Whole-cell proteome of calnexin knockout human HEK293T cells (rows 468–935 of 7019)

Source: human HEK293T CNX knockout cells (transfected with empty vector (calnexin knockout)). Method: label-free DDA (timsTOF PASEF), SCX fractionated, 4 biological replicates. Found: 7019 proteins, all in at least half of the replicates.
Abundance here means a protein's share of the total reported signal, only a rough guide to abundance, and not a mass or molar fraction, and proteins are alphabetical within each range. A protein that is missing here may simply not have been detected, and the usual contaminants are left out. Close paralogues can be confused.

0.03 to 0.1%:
ACADM
ACAT1
ACO2
ACOT7
ACTR1A
ACTR2
ACTR3
ADH5
ADSS2
ALDH3A2
ALDH7A1
ALDOC
AMOT
ANXA2/ANXA2P2
API5
APRT
ARF5
ATAD2B
ATP2A2
ATP5F1D
ATP5MF
ATP5PB
ATP5PO
ATP6V1A
BAG6
BCAS2
BLMH
BOLA2
BSG
CAD
CAPZB
CARHSP1
CARM1
CBR1
CCDC47
CDC42
CDK1
CDV3
CFL2
CKMT1A
CLNS1A
CMPK1
CNBP
CNN3
CNP
CNPY2
COPB2
COPS3
COPS8
CPSF7
CS
CSNK2B
CSTB
CYB5R3
DAP3
DARS1
DAZAP1
DBI
DDX21
DDX39A
DENR
DFFA
DLAT
DNAJB1
DNAJC7
DUT
DYNC1I2
ECI1
EEF1E1
EIF2S1
EIF3A
EIF3G
EIF3H
EIF3J
EIF3L
EIF3M
ELAVL1
EMD
ENOPH1
ETF1
ETFB
EXOSC2
EZR
FABP5
FARSA
FARSB
FAT1
FERMT2
FH
FHL1
GALK1
GDI1
GFM1
GNB1
GOT2
GRB2
GRPEL1
GRSF1
GSTM2
GSTO1
H1-4/H1-1
HACD3
HADHA
HARS1
HDGF
HDHD5
HMGB3
HMGCS1
HNRNPA0
HNRNPH2
HNRNPL
HUWE1
HYOU1
IARS1
ILKAP
IMMT
IPO4
IRS4
ITPA
JPT1
KARS1
KCTD12
KIF5B
KPNA3
KPNA4
LAP3
LBR
LETM1
LONP1
LRRC40
LSM2
LSM7
LTA4H
LUC7L2
LUC7L3
MAP4
MARS1
MAT2A
MCM2
MCM3
MCM5
MCM7
MICOS13
MPI
MTREX
MYH10
NAA15
NAE1
NAMPT
NARS1
NAXE
NCOR1
NSFL1C
NTPCR
NUDT21
NUP98
NUTF2
PABPC4
PAFAH1B2
PDHA1
PFDN5
PFN2
PGLS
PGM1
PIN1
PIN4
PNP
PPAT
PPIB
PPIF
PPM1G
PPP1CC
PRKAR2A
PRKCSH
PRKDC
PSMA3
PSMB3
PSMD1
PSMD11
PSMF1
QARS1
RAB10
RAB5C
RARS1
RBM14
RBM39
RBM8A
RCN2
RNH1
RNPEP
RNPS1
RO60
RPA1
RPA3
RPL18A
RPL24
RPL31
RPL37A
RPN1
RPN2
RPS19
RPS20
RPS21
RPS26
RPS9
RTN3
RTRAF
RUVBL2
S100A11
SAR1A
SARS1
SBDS
SCCPDH
SDHA
SEC23A
SEPTIN2
SERPINH1
SF3B1
SGTA
SKP1
SLIRP
SMC4
SNRPA1
SNRPD3
SNRPE
SOD1
SORD
SRP68
SRSF7
SSR4
SSRP1
SUB1
SUGT1
SUPT16H
TACC3
TALDO1
TARS1
TASOR
TBCE
TEX2
TFG
TPD52L2
TPM4
TRA2B
TRAP1
TSFM
TSNAX
TUBB6
TXNDC5
TYK2
U2AF1/U2AF1L4
UBA2
UBAP2L
UBE2M
UBE2N
UBQLN1
UCHL3
UQCRC1
UQCRC2
USP5
USP7
VARS1
WARS1
WDR82
XPO5
XRN2
YBX3
YTHDF2
ZMPSTE24

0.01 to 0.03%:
AAMP
AASDHPPT
ABCD3
ABCF1
ADK
ADSL
AGK
AIMP1
AIMP2
AK1
AKR1A1
ALDH2
ALDH9A1
ALKBH5
ANXA6
AP3D1
APMAP
ARF1
ARPC2
ATAD3A
ATOX1
ATXN10
BCCIP
BPNT1
BROX
BTF3L4
CALU
CAPZA1
CBX1
CCAR2
CDC5L
CDKN2A
CHD4
CKAP4
COPE
COPG1
COPG2
COPS2
COPS4
COX7A2
CRKL
CSDE1
CSNK2A2
CUL4B
DARS2
DCTN2
DNAJA2
DNAJC9
DNM1L
DPYSL2
DRG2
DSTN
DYNLL2
DYNLRB1
EIF2S2
EIF4G2
EIF5B
ELAC2
ELOB
ENAH
ENPP4
FAF2
FSCN1
GCSH
GGCT
GLOD4
GLUL
GOT1
GRHPR
GSPT1
GSR
H2BC13/H2BC14/H2BC15/…
H4C1
HADHB
HCFC1
HDAC2
HDLBP
HNRNPH3
HNRNPR
HSD17B12
HSD17B4
HYPK
IDH3A
IDH3B
KPNA1
LARS1
LSM1
LSM5
LSM8
MAPK1
MCTS1
MRPL10
MRPL37
MRPL44
MSN
MT-CO1
MT-CO2
MTA2
MYBBP1A
NDUFA5
NDUFS2
NDUFV1
NEDD8
NPLOC4
NSDHL
NUBP2
NUP50
PAFAH1B3
PDLIM1
PEPD
PFKL
PGM2
PGM3
PGP
PICALM
PITPNB
PLIN3
PMPCA
PMPCB
PNPO
POLA2
POLE3
POLR1C
PPIL4
PPM1F
PPP1CA
PPP1R14B
PPP1R7
PPP5C
PRKCD
PRMT5
PRPS1
PSMB2
PSMD10
PSMD12
PSMD13
PSMD4
PSMD6
PSPC1
PTPA
PYCR2
RAB1A
RAB35
RAD50
RPL15
RPL26/RPL26L1
RPL35
RPL35A
RPRD1B
RRM1
S100A10
SEPHS1
SEPTIN11
SEPTIN7
SF3A1
SF3A3
SF3B2
SF3B6
SKIC8
SLC25A13
SLC3A2
SMAP
SNX5
SPTBN1
SRPRB
SRRM1
SRRT
SRSF10
SRSF11
SUCLG1
SYAP1
TBCB
TCERG1
TFRC
THOC3
TIMM13
TIMM50
TIPRL
TM9SF3
TMEM183A/TMEM183BP
TOMM40
TRMT112
TRMT6
TRMT61A
TSN
TSR2
TTLL12
TWF2
TXNRD1
UBE2O
UBE2S
UMPS
UPF1
UQCRB
UQCRH
UXS1
VAPB
VAT1
VPS26A